## Alox15 (Polyunsaturated fatty acid lipoxygenase ALOX15), Rattus norvegicus

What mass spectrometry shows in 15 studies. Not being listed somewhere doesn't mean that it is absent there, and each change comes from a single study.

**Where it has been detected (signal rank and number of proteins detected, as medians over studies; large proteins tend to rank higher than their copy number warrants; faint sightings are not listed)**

- heart ventricle | #300 of 2100 (1 study)
- cerebrospinal fluid | #290 of 990 (1 study)
- blood | #410 of 1400 (1 study)
- spleen | #1200 of 2600 (1 study)
- lung | #2200 of 7600 (2 studies, 1800 to 2500)
- right atrium | #2100 of 5700 (1 study)
- left atrium | #2300 of 5600 (1 study)
- liver | #2200 of 3500 (1 study)
- heart left ventricle | #2200 of 3300 (1 study)
- right ventricle | #3100 of 5300 (1 study)
- left ventricle | #3100 of 5400 (1 study)
- submandibular gland | #3200 of 4700 (1 study)

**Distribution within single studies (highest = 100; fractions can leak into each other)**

- lung 100, kidney 46
- tumor cell spheroids 100, angiotumoroids 50, microvascular fragment spheroids 37

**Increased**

- hearts of young Sprague-Dawley rats, males and females pooled; doxorubicin vs saline: 2.6× (n=6)
- primary cells from DMBA-induced mammary tumours of female Wistar rats, expanded in culture; 3D spheroid culture vs 2D monolayer culture: 5.4× (n=5)
- T10 spinal cord tissue of adult female rats; spinal cord injury vs sham-operated control: quantified only in injury (n=3)

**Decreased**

- angiotumoroids of primary rat breast tumor cells co-cultured with adipose-derived microvascular fragments in low-attachment culture vs spheroids of primary rat breast tumor cells grown in low-attachment culture; angiotumoroid (tumor cells plus microvascular fragments) vs tumor cell spheroid: 2× (n=4)

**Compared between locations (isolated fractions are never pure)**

- femoral bone tissue of rats; defect callus with scaffold vs contralateral bone, non-diabetic rats, 21 days: 2.2× lower (n=4)
- femoral bone tissue of rats; defect callus with scaffold vs contralateral bone, diabetic rats, 21 days: 2.8× lower (n=4)
- heart tissue of rats; left atrium vs left ventricle: 2.3× higher (n=3)
- Rattus norvegicus; lung vs kidney: 2× higher (n=4)